AKAP2 immunoprecipitation versus control IgG in primary rat cardiac fibroblasts

AKAP2 is an A-kinase anchoring protein. It tethers the regulatory subunits of protein kinase A (PKA), and with them other signalling enzymes, to particular places in the cell. Here AKAP2 was immunoprecipitated from primary rat cardiac fibroblasts with a specific antibody, and the pull-downs were compared with pull-downs using a non-specific control IgG. Proteins enriched over the IgG control are candidate members of AKAP2 complexes, bound either directly or indirectly.

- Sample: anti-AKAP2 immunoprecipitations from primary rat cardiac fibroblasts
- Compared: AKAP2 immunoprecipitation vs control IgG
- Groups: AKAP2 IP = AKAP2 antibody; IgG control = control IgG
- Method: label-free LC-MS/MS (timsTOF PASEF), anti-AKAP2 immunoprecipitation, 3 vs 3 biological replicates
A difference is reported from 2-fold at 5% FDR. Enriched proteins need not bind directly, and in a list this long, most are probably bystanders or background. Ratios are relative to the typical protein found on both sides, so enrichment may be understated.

Of 864 proteins tested, 346 were enriched.

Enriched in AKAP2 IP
symbol	protein id	description	fold change	same direction in
Tns1	F1LN42	Tensin 1	3400×	3/3
Palm2	A0A096MIZ1		2100×	3/3
Akap2	Q5U301	A-kinase anchor protein 2	690×	3/3
Ppp2r2a	P36876	Serine/threonine-protein phosphatase 2A 55 kDa regulatory subunit B alpha isoform	240×	3/3
Dera	F1M1H0	deoxyribose-phosphate aldolase	240×	3/3
Hsph1	Q66HA8	Heat shock protein 105 kDa	160×	3/3
Clic2	Q5M883	Chloride intracellular channel protein 2	130×	3/3
Ahnak	A0A0G2JUA5	AHNAK nucleoprotein	120×	3/3
Atp6v1a	D4A133	V-type proton ATPase catalytic subunit A	110×	3/3
Ogdh	Q5XI78	2-oxoglutarate dehydrogenase complex component E1	99×	3/3
Atp6v1g1	B2GUV5	V-type proton ATPase subunit G	84×	3/3
Erp44	Q5VLR5		60×	3/3
Tax1bp1	Q66HA4	Tax1-binding protein 1 homolog	58×	3/3
Pdlim5	Q62920	PDZ and LIM domain protein 5	50×	3/3
Atp6v0c	P63081	V-type proton ATPase 16 kDa proteolipid subunit c	43×	3/3
Dlst	Q01205	Dihydrolipoyllysine-residue succinyltransferase component of 2-oxoglutarate dehydrogenase complex, mitochondrial	37×	3/3
Prkar2b	P12369	cAMP-dependent protein kinase type II-beta regulatory subunit	34×	3/3
Uqcrc2	P32551	Cytochrome b-c1 complex subunit 2, mitochondrial	31×	3/3
Mapk1	P63086	Mitogen-activated protein kinase 1	29×	3/3
Rps11	P62282	Small ribosomal subunit protein uS17	28×	3/3
Rpl38	P63174	Large ribosomal subunit protein eL38	28×	3/3
Acly	P16638	ATP-citrate synthase	28×	3/3
Rbbp7	Q71UF4	Histone-binding protein RBBP7	26×	3/3
Plod2	Q811A3	Procollagen-lysine,2-oxoglutarate 5-dioxygenase 2	23×	3/3
Vps26a	Q6AY86	Vacuolar protein sorting-associated protein 26A	21×	3/3
Tcp1	P28480	T-complex protein 1 subunit alpha	20×	3/3
Atp6v0d1	Q5M7T6	V-type proton ATPase subunit	19×	3/3
Hspa1b/Hspa1a	P0DMW1	Heat shock 70 kDa protein 1B	19×	3/3
Ppp2r1a	Q5XI34	Protein phosphatase 2 scaffold subunit A alpha	16×	3/3
Flnb	D4A8D5	Filamin B	14×	3/3
Gpnmb	Q6P7C7	Transmembrane glycoprotein NMB	12×	3/3
S100a4	P05942	Protein S100-A4	12×	3/3
Mtap	A0A0G2K583	S-methyl-5-thioadenosine phosphorylase	12×	3/3
Nedd4	Q62940	E3 ubiquitin-protein ligase NEDD4	12×	3/3
Hprt1	P27605	Hypoxanthine-guanine phosphoribosyltransferase	11×	3/3
Uqcrc1	Q68FY0	Cytochrome b-c1 complex subunit 1, mitochondrial	9.4×	3/3
Uso1	P41542	General vesicular transport factor p115	9.3×	3/3
Prmt1	Q63009	Protein arginine N-methyltransferase 1	9.3×	3/3
Ctsa	Q6AYS3		9.1×	3/3
Cops4	Q68FS2	COP9 signalosome complex subunit 4	9×	3/3
Ppp2cb	P62716	Serine/threonine-protein phosphatase 2A catalytic subunit beta isoform	8.8×	3/3
Eprs1	Q6TXE9	Bifunctional glutamate/proline--tRNA ligase	8.6×	3/3
Tbcb	Q1RP74	Tubulin-folding cofactor B	8×	3/3
C4	P08649	Complement C4	7.1×	3/3
Ptbp1	Q00438	Polypyrimidine tract-binding protein 1	7×	3/3
Gda	Q9WTT6	Guanine deaminase	6.8×	3/3
Vps35	G3V8A5	Vacuolar protein sorting-associated protein 35	6.6×	3/3
Sec23a	A0A0G2JZM2	Protein transport protein SEC23	6.2×	3/3
Qars1	Q66H61	Glutamine--tRNA ligase	5.1×	3/3
Ppp1ca	P62138	Serine/threonine-protein phosphatase PP1-alpha catalytic subunit	5.1×	3/3
Hnrnpa3	Q6URK4	Heterogeneous nuclear ribonucleoprotein A3	5×	3/3
Eif3i	B0BNA7	Eukaryotic translation initiation factor 3 subunit I	5×	3/3
Impdh2	E9PU28	Inosine-5'-monophosphate dehydrogenase 2	5×	3/3
Prdx1	Q63716	Peroxiredoxin-1	4.9×	3/3
Eif3h	Q6P9U8	Eukaryotic translation initiation factor 3 subunit H	4.9×	3/3
Mars1	D3Z941	Methionine--tRNA ligase, cytoplasmic	4.8×	3/3
Ruvbl1	P60123	RuvB-like 1	4.6×	3/3
Hnrnpf	Q794E4	Heterogeneous nuclear ribonucleoprotein F	4.6×	3/3
Lamb1	D3ZQN7	Laminin subunit beta-1	4.6×	3/3
Septin7	Q9WVC0	Septin-7	4.5×	3/3
Txn	P11232	Thioredoxin	4.3×	3/3
Septin8	B0BNF1	Septin-8	4.2×	3/3
Ruvbl2	G3V8T5	RuvB-like helicase	4.1×	3/3
Iars1	F1LS86	Isoleucine--tRNA ligase, cytoplasmic	4.1×	3/3
Sfxn3	Q9JHY2	Sideroflexin-3	4.1×	3/3
Eif2s1	P68101	Eukaryotic translation initiation factor 2 subunit 1	3.7×	3/3
Hspa8	P63018	Heat shock cognate 71 kDa protein	3.6×	3/3
Serpinb6	Q6P9U0		3.6×	3/3
Rnh1	P29315	Ribonuclease inhibitor	3.5×	3/3
Ap3s1	G3V9Y9	Adaptor related protein complex 3 subunit sigma 1	3.4×	3/3
Strap	Q5XIG8	Serine-threonine kinase receptor-associated protein	3.4×	3/3
Twf1	Q5RJR2	Twinfilin-1	3.3×	3/3
Hsd17b10	O70351	3-hydroxyacyl-CoA dehydrogenase type-2	3.2×	3/3
Psmd2	Q4FZT9	26S proteasome non-ATPase regulatory subunit 2	3.2×	3/3
Ywhaq	P68255	14-3-3 protein theta	3.2×	3/3
Eif3l	G3V7G9	Eukaryotic translation initiation factor 3 subunit L	3×	3/3
Prdx2	P35704	Peroxiredoxin-2	3×	3/3
Cstb	P01041	Cystatin-B	2.9×	3/3
Kif5b	Q2PQA9	Kinesin-1 heavy chain	2.9×	3/3
Psmc4	Q63570	26S proteasome regulatory subunit 6B	2.9×	3/3
Fhl2	O35115	Four and a half LIM domains protein 2	2.9×	3/3
Aimp2	Q32PX2	Aminoacyl tRNA synthase complex-interacting multifunctional protein 2	2.8×	3/3
Dld	Q6P6R2	Dihydrolipoyl dehydrogenase, mitochondrial	2.7×	3/3
Mtch2	A0A0G2K7P7	Mitochondrial carrier homolog 2	2.6×	3/3
Fasn	P12785	Fatty acid synthase	2.6×	3/3
Vapa	Q9Z270	Vesicle-associated membrane protein-associated protein A	2.6×	3/3
Flna	C0JPT7		2.6×	3/3
Aimp1	Q4G079	Aminoacyl tRNA synthetase complex-interacting multifunctional protein 1	2.6×	3/3
Npm1	P13084	Nucleophosmin	2.5×	3/3
Slc25a5	Q09073	ADP/ATP translocase 2	2.5×	3/3
Rps16	P62250	Small ribosomal subunit protein uS9	2.5×	3/3
Pcbp2	Q6AYU5	Poly(RC) binding protein 2	2.5×	3/3
Eif3f	D4AC36	Eukaryotic translation initiation factor 3 subunit F	2.5×	3/3
Rplp0	P19945	Large ribosomal subunit protein uL10	2.4×	3/3
Wars1	Q6P7B0	Tryptophan--tRNA ligase, cytoplasmic	2.2×	3/3
Ergic1	F1LU48	Endoplasmic reticulum-Golgi intermediate compartment protein	2.2×	3/3
Txnl1	Q920J4	Thioredoxin-like protein 1	2.2×	3/3
Cald1	Q62736	Non-muscle caldesmon	2.2×	3/3
Hnrnpk	P61980	Heterogeneous nuclear ribonucleoprotein K	2.2×	3/3
Septin11	B3GNI6	Septin-11	2.2×	3/3
Slc25a4	Q05962	ADP/ATP translocase 1	2.2×	3/3
Tubb2a/Tubb2b	P85108	Tubulin beta-2A chain	2.2×	3/3
Atp5f1c	P35435	ATP synthase F(1) complex subunit gamma, mitochondrial	2.1×	3/3
Atp5pb	P19511	ATP synthase peripheral stalk subunit b, mitochondrial	2.1×	3/3
Rac1	Q6RUV5	Ras-related C3 botulinum toxin substrate 1	2.1×	3/3

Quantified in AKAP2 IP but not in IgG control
gene name	accession	protein	replicates detected
Pacsin3	G3V9N7	Protein kinase C and casein kinase substrate in neurons 3	3/3
Grb2	P62994	Growth factor receptor-bound protein 2	3/3
Akap2	F1LPQ9		3/3
Atp6v1b2	P62815	V-type proton ATPase subunit B, brain isoform	3/3
Alad	P06214	Delta-aminolevulinic acid dehydratase	3/3
Sorbs3	Q5XIL4		3/3
Wdr6	Q5XFW6	tRNA (34-2'-O)-methyltransferase regulator WDR6	3/3
Sntb2	D3ZMX6	Beta-2-syntrophin	3/3
Ftsj1	D3ZZA1	Putative tRNA (cytidine(32)/guanosine(34)-2-O)-methyltransferase	3/3
Utrn	G3V7L1	Utrophin	3/3
Tgfb1i1	Q99PD6	Transforming growth factor beta-1-induced transcript 1 protein	3/3
Rock1	Q63644	Rho-associated protein kinase 1	3/3
Prkaca	P27791	cAMP-dependent protein kinase catalytic subunit alpha	3/3
Uap1l1	B5DEH4	UDP-N-acetylhexosamine pyrophosphorylase-like protein 1	3/3
Aldh16a1	Q3T1L0	Aldehyde dehydrogenase family 16 member A1	3/3
Ranbp9	F1LVV3	RAN binding protein 9	3/3
Epb41l3	A3E0T0	Erythrocyte membrane protein band 4.1-like 3	3/3
Atf7ip	D3ZS88	Activating transcription factor 7 interacting protein	3/3
Kctd6	G3V6Z2	Potassium channel tetramerization domain containing 6	3/3
Cobll1	F1M124	Cordon-bleu WH2 repeat protein-like 1	3/3
Cdc37	Q63692	Hsp90 co-chaperone Cdc37	3/3
Paics	P51583	Bifunctional phosphoribosylaminoimidazole carboxylase/phosphoribosylaminoimidazole succinocarboxamide synthetase	3/3
Fndc3b	D4A0W7	Fibronectin type III domain containing 3B	3/3
Wdr26	F1LTR1	WD repeat-containing protein 26	3/3
Stk24	B0LT89	Serine/threonine-protein kinase 24	3/3
Pdcd10	Q6NX65	Programmed cell death protein 10	3/3
Htra2	B0BNB9	Serine protease HTRA2, mitochondrial	3/3
Gid8	Q6YDN8		3/3
Pstpip2	D3ZA66	Proline-serine-threonine phosphatase-interacting protein 2	3/3
Crkl	Q5U2U2	Crk-like protein	3/3
A0A0G2JUY4	A0A0G2JUY4		3/3
Atp6v1c1	Q5FVI6	V-type proton ATPase subunit C 1	3/3
Hdac1	Q4QQW4	Histone deacetylase 1	3/3
Dynll1	P63170	Dynein light chain 1, cytoplasmic	3/3
Trim21	D4ACF2	E3 ubiquitin-protein ligase TRIM21	3/3
Atp6v0a1	P25286	V-type proton ATPase 116 kDa subunit a 1	3/3
Ndrg2	Q8VBU2	Protein NDRG2	3/3
Kctd2	F1M5Q3	Potassium channel tetramerization domain containing 2	3/3
Trappc4	Q69BT7	Trafficking protein particle complex subunit 4	3/3
Pdpk1	O55173	3-phosphoinositide-dependent protein kinase 1	3/3
Zcchc2	Q498S6	Zinc finger CCHC domain-containing protein 2	3/3
Sorbs1	F1M865	Sorbin and SH3 domain containing 1	3/3
Hnrnph1	Q8VHV7	Heterogeneous nuclear ribonucleoprotein H	3/3
Gpx4	P36970	Phospholipid hydroperoxide glutathione peroxidase	3/3
Amot	A0A0G2JX94	Angiomotin	3/3
Trappc3	Q5U1Z2	Trafficking protein particle complex subunit 3	3/3
Tcirg1	G3V887	V-type proton ATPase subunit a	3/3
Arhgef7	O55043	Rho guanine nucleotide exchange factor 7	3/3
Csk	P32577	Tyrosine-protein kinase CSK	3/3
Foxc1	M0RCA0		3/3
Kctd5	B5DEL1	BTB/POZ domain-containing protein KCTD5	3/3
Armc8	F1M943	Armadillo repeat-containing protein 8	3/3
Stk26	F1LXV3	non-specific serine/threonine protein kinase	3/3
Mapk3	P21708	Mitogen-activated protein kinase 3	3/3
Stub1	A6HD62	E3 ubiquitin-protein ligase CHIP	3/3
Stn1	Q6AYD2	CST complex subunit STN1	3/3
Tpp2	Q64560	Tripeptidyl-peptidase 2	3/3
Maea	Q5RKJ1	E3 ubiquitin-protein transferase MAEA	3/3
Ypel5	D4A4Q3	Protein yippee-like	3/3
Rtcb	Q6AYT3	RNA-splicing ligase RtcB homolog	3/3
Ranbp10	D3Z7Z5	RAN binding protein 10	3/3
Brcc3	B2RYM5	Lys-63-specific deubiquitinase BRCC36	3/3
Rmnd5a	D3ZWU9		3/3
Rock2	Q62868	Rho-associated protein kinase 2	3/3
Cobl	D3ZUI5	Protein cordon-bleu	3/3
LOC681355	F1M1A6		3/3
Abi1	Q9QZM5	Abl interactor 1	3/3
Atp6ap1	Q6IRF8		3/3
Prps1/Prps2	P60892	Ribose-phosphate pyrophosphokinase 1	3/3
Dmd	P11530	Dystrophin	3/3
Flnc	D3ZHA0	Filamin-C	3/3
Ahnak2	F1LUD3		3/3
Cryzl1	Q5XI39	Crystallin zeta like 1	3/3
Camk2d	P15791	Calcium/calmodulin-dependent protein kinase type II subunit delta	3/3
Taf9	Q5BKE0	Transcription initiation factor TFIID subunit 9	3/3
Gid4	F7ES04		3/3
Cep170	A0A0G2K315	Centrosomal protein 170	3/3
Cad	D4A8A0	Multifunctional protein CAD	3/3
Kctd17	D3ZYQ0	Potassium channel tetramerization domain containing 17	3/3
Adsl	D3ZW08	Adenylosuccinate lyase	3/3
Trappc2l	B2RYU6	Trafficking protein particle complex subunit 2-like protein	3/3
Prkacb	P68182	cAMP-dependent protein kinase catalytic subunit beta	3/3
Atp6v1h	A0A0G2K9J2	V-type proton ATPase subunit H	3/3
Trex1	Q5BK16	exodeoxyribonuclease III	3/3
Gcc2	D3ZZL9	GRIP and coiled-coil domain-containing protein 2	3/3
Arl14ep	Q5FVK8	ARL14 effector protein	3/3
Dars1	P15178	Aspartate--tRNA ligase, cytoplasmic	3/3
Elavl1	B5DF91	ELAV-like protein 1	3/3
Vwa5a	Q75WE7	von Willebrand factor A domain-containing protein 5A	3/3
Abraxas2	D4A415	Abraxas 2, BRISC complex subunit	3/3
Rai14	Q5U312	Ankycorbin	3/3
Taf5	D3ZH66	Transcription initiation factor TFIID subunit 5	3/3
Cdk4	P35426	Cyclin-dependent kinase 4	3/3
G6pdx	P05370	Glucose-6-phosphate 1-dehydrogenase	3/3
Ctc1	D4A261	CST complex subunit CTC1	3/3
Tmlhe	Q91ZW6	Trimethyllysine dioxygenase, mitochondrial	3/3
Upf1	A0A0U1RS25	Regulator of nonsense transcripts 1	3/3
Ccdc88a	D3ZYD7	Coiled coil domain containing 88A	3/3
Snx5	B1H267	Sorting nexin-5	3/3
Setdb1	D4A081	Histone-lysine N-methyltransferase SETDB1	3/3
Trappc2b	D3ZVF4	Trafficking protein particle complex subunit 2B	3/3
Taf10	B4F7B2		3/3
Tmem175	Q6AY05	Endosomal/lysosomal proton channel TMEM175	3/3
Nadk	F7EXV6		3/3
Mbd3	F7EY92	Methyl-CpG binding domain protein 3	3/3
Ddx1	Q641Y8	ATP-dependent RNA helicase DDX1	3/3
Trappc6b	D3ZES2	Trafficking protein particle complex subunit 6B	3/3
Tbce	Q5FVQ9	Tubulin-specific chaperone E	3/3
Ten1	A0A0G2K213	TEN1 subunit of CST complex	3/3
Tardbp	I6L9G6		3/3
Taf4	A0A0G2K849	TATA-box binding protein associated factor 4	3/3
Kpna4	Q56R17	Importin subunit alpha	3/3
Taf6	Q63801	Transcription initiation factor TFIID subunit 6	3/3
Atp6v1d	Q6P503	V-type proton ATPase subunit D	3/3
Wdr77	Q4QR85	Methylosome protein WDR77	3/3
Akap8	Q63014	A-kinase anchor protein 8	3/3
Trappc10	F1MAQ4	Trafficking protein particle complex subunit 10	3/3
Mrps22	Q0D2L2	Mitochondrial ribosomal protein S22	3/3
Slc3a1	Q64319	Amino acid transporter heavy chain SLC3A1	3/3
Ppp1r21	F1LYZ8	Protein phosphatase 1 regulatory subunit 21	3/3
Slfn5	F1LX81	Schlafen family member 5	3/3
Gatd1	D3ZVI9	Glutamine amidotransferase-like class 1 domain-containing protein 1	3/3
Erh	B2RYQ5	Enhancer of rudimentary homolog	3/3
Snx1	Q99N27	Sorting nexin-1	3/3
Obi1	D3ZAB6	ORC ubiquitin ligase 1	3/3
Ccdc91	Q6AY97	Coiled-coil domain-containing protein 91	3/3
Arhgef6	Q5XXR3	Rho guanine nucleotide exchange factor 6	3/3
Atl3	Q0ZHH6	Atlastin-3	3/3
Tufm	P85834	Elongation factor Tu, mitochondrial	3/3
Hnrnpu	Q6IMY8	Heterogeneous nuclear ribonucleoprotein U	3/3
Ncf1	F1M707	Neutrophil cytosolic factor 1	3/3
Trappc1	Q2KMM2	Trafficking protein particle complex subunit 1	3/3
Dtnb	P84060	Dystrobrevin beta	3/3
Hadhb	Q60587	Trifunctional enzyme subunit beta, mitochondrial	3/3
Atf7	G3V7X9	Cyclic AMP-dependent transcription factor ATF-7	3/3
Cct7	D4AC23	T-complex protein 1 subunit eta	3/3
Bub3	Q4FZS2	BUB3 mitotic checkpoint protein	3/3
Pnma2	D4A068	PNMA family member 2	3/3
Acot9	Q5U2X8	Acyl-CoA thioesterase 9	3/3
Dync1h1	P38650	Cytoplasmic dynein 1 heavy chain 1	3/3
Lin7c	Q792I0	Protein lin-7 homolog C	3/3
Gatad2b	Q4V8E1	GATA zinc finger domain containing 2B	3/3
Mcm3	D3ZFP4	DNA helicase	3/3
Rbpj	M0R7Q3	Recombination signal binding protein for immunoglobulin kappa J region	3/3
Ap2a2	P18484	AP-2 complex subunit alpha-2	3/3
Psmc5	P62198	26S proteasome regulatory subunit 8	3/3
Gls	P13264	Glutaminase kidney isoform, mitochondrial	3/3
Ddah2	Q6MG60	Putative hydrolase DDAH2	3/3
Mpdz	O55164	Multiple PDZ domain protein	3/3
Mtpn	P62775	Myotrophin	3/3
Vps29	B2RZ78	Vacuolar protein sorting-associated protein 29	3/3
Mat2a	P18298	S-adenosylmethionine synthase isoform type-2	3/3
Bckdhb	P35738	2-oxoisovalerate dehydrogenase subunit beta, mitochondrial	3/3
Ap2b1	P62944	AP-2 complex subunit beta	3/3
Itm2b	Q5XIE8	Integral membrane protein 2B	3/3
Ilk	Q99J82	Scaffold protein ILK	3/3
Smad2/Smad3	O70436	Mothers against decapentaplegic homolog 2	3/3
Map1a	P34926	Microtubule-associated protein 1A	3/3
Eif3k	A0A0G2JU77	Eukaryotic translation initiation factor 3 subunit K	3/3
Csnk2a1	P19139	Casein kinase II subunit alpha	3/3
Atp6v1f	P50408	V-type proton ATPase subunit F	3/3
Dhps	Q6AY53	Deoxyhypusine synthase	3/3
Babam2	Q6P7Q1	BRISC and BRCA1-A complex member 2	3/3
Ctps1	B1WC02	CTP synthase	3/3
Git1	Q9Z272	ARF GTPase-activating protein GIT1	3/3
Rps3a	P49242	Small ribosomal subunit protein eS1	3/3
Dync1li1	Q9QXU8	Cytoplasmic dynein 1 light intermediate chain 1	3/3
Rpl18	P12001	Large ribosomal subunit protein eL18	3/3
Trappc9	D3ZJK6	Trafficking protein particle complex subunit 9	3/3
Lamtor1	Q6P791	Ragulator complex protein LAMTOR1	3/3
Pals1	B4F7E7	Protein PALS1	3/3
Obsl1	D3ZZ80	Obscurin-like protein 1	3/3
Idh3B	Q68FX0	Isocitrate dehydrogenase [NAD] subunit beta, mitochondrial	3/3
Snta1	B5DFL0	Alpha-1-syntrophin	3/3
Man2c1	P21139	Alpha-mannosidase 2C1	3/3
Pcmtd2	D3ZY20	Protein-L-isoaspartate (D-aspartate) O-methyltransferase domain containing 2	3/3
Rps27	Q71TY3	Small ribosomal subunit protein eS27	3/3
Psmc2	Q63347	26S proteasome regulatory subunit 7	3/3
Tnks	D3Z8Q6	Poly [ADP-ribose] polymerase	3/3
Eif1	B0K008	Eukaryotic translation initiation factor 1	3/3
Hmgcs1	P17425	Hydroxymethylglutaryl-CoA synthase, cytoplasmic	3/3
Rpl5	P09895	Large ribosomal subunit protein uL18	3/3
Ppp3ca/Ppp3cb	P63329	Protein phosphatase 3 catalytic subunit alpha	3/3
Mrps27	D4A3E8	Small ribosomal subunit protein mS27	3/3
Rab18	Q5EB77	Ras-related protein Rab-18	3/3
Vps26b	B1WBS4	VPS26 retromer complex component B	3/3
Trappc5	B0BNE3	Trafficking protein particle complex subunit 5	3/3
Wdr45b	Q2MCP5	WD repeat domain phosphoinositide-interacting protein 3	3/3
Uprt	D4ABC7		3/3
Hnrnpm	Q62826	Heterogeneous nuclear ribonucleoprotein M	3/3
Mta1	Q62599	Metastasis-associated protein MTA1	3/3
Plod1	Q63321	Procollagen-lysine,2-oxoglutarate 5-dioxygenase 1	3/3
Eif3e	Q641X8	Eukaryotic translation initiation factor 3 subunit E	3/3
Mkln1	Q99PV3	Muskelin	3/3
Gmds	Q3MHS7	GDP-mannose 4,6 dehydratase	3/3
Flot1	Q9Z1E1	Flotillin-1	3/3
Eif4b	Q5RKG9	Eukaryotic translation initiation factor 4B	3/3
Tmem120a	Q5HZE2	Transmembrane protein 120A	3/3
Ank2	A0A0G2KAS9	Ankyrin 2	3/3
Sdcbp	Q9JI92	Syntenin-1	3/3
Tnks1bp1	D3ZF26	Tankyrase 1 binding protein 1	3/3
Mif	P30904	Macrophage migration inhibitory factor	3/3
Tbp	Q66HB1	TATA box binding protein	3/3
Gnai3	P08753	Guanine nucleotide-binding protein G(i) subunit alpha-3	3/3
Cpne1	D4A1R8	Copine-1	3/3
Dusp3	A0A0G2K3I9	Dual specificity protein phosphatase	3/3
Atp5mf	D3ZAF6	ATP synthase F(0) complex subunit f, mitochondrial	3/3
Vapb	Q9Z269	Vesicle-associated membrane protein-associated protein B	3/3
Sqor	B0BMT9	Sulfide:quinone oxidoreductase, mitochondrial	3/3
Gspt1	Q6AYD5	G1 to S phase transition 1	3/3
Ppp2r2d	P56932	Serine/threonine-protein phosphatase 2A 55 kDa regulatory subunit B delta isoform	3/3
Mat2b	Q5U2R0	Methionine adenosyltransferase 2 subunit beta	3/3
Parva	Q9HB97	Alpha-parvin	3/3
Csnk2b	P67874	Casein kinase II subunit beta	3/3
Sh3bgrl	B5DFD8	SH3 domain-binding glutamic acid-rich-like protein	3/3
Snx8	D3ZUJ9	Sorting nexin-8	3/3
Git2	Q66H91	ARF GTPase-activating protein GIT2	3/3
Pgpep1	Q76IC5	Pyroglutamyl-peptidase 1	3/3
Pip4k2a/Pip4k2b	Q9R0I8	Phosphatidylinositol 5-phosphate 4-kinase type-2 alpha	3/3
Aldh1l1	P28037	Cytosolic 10-formyltetrahydrofolate dehydrogenase	3/3
Hspa2	P14659	Heat shock-related 70 kDa protein 2	3/3
Poldip2	E9PT51	Polymerase delta-interacting protein 2	3/3
Hnrnph2	Q6AY09	Heterogeneous nuclear ribonucleoprotein H2	3/3
Septin9	Q9QZR6	Septin-9	3/3
Trim33	D3ZUK4	Tripartite motif-containing 33	3/3
Fkbp15	D4AE06	Peptidyl-prolyl cis-trans isomerase	3/3
Pfn2	Q9EPC6	Profilin-2	3/3
Sntb1	D3ZWC6	Beta-1-syntrophin	3/3
Timm50	D3ZJX5	Mitochondrial import inner membrane translocase subunit TIM50	3/3
Ide	P35559	Insulin-degrading enzyme	3/3
Ifi35	Q5M849		3/3
Mta2	B2GV01	Metastasis-associated gene family, member 2	3/3
Rsu1	D4A8F2	Ras suppressor protein 1	3/3
Prmt5	D4A0E8	Protein arginine N-methyltransferase 5	3/3
Sdhb	P21913	Succinate dehydrogenase [ubiquinone] iron-sulfur subunit, mitochondrial	3/3
Bag5	Q5QJC9	BAG family molecular chaperone regulator 5	3/3
Usp7	Q4VSI4	Ubiquitin carboxyl-terminal hydrolase 7	3/3
Mrps35	D4A9Z6	Mitochondrial ribosomal protein S35	3/3
Ssbp1	P28042	Single-stranded DNA-binding protein, mitochondrial	3/3
Sec23b	D3ZCT7	Protein transport protein SEC23	3/3
Taf12	B0BMY3	Transcription initiation factor TFIID subunit 12	3/3

The PKA type II-beta regulatory subunit (Prkar2b) co-enriches with the bait, as expected for an anchoring protein. So do the scaffold, catalytic and B55-alpha regulatory subunits of protein phosphatase 2A, suggesting AKAP2 complexes carry both a kinase and a phosphatase. Palm2 may be detected through peptides shared with the PALM2-AKAP2 read-through product, and several V-ATPase subunits and mitochondrial enzymes may be non-specific binders rather than true partners.